MGAL_10B026917, Clathrin heavy chain in Mytilus galloprovincialis

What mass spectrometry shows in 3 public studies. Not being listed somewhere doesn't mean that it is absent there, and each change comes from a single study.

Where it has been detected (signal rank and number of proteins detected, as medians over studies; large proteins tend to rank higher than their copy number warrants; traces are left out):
  gill; no. 28 of 3600 (1 study)
  oocytes; no. 38 of 2700 (1 study)
  hemocytes; no. 30 of 1100 (1 study)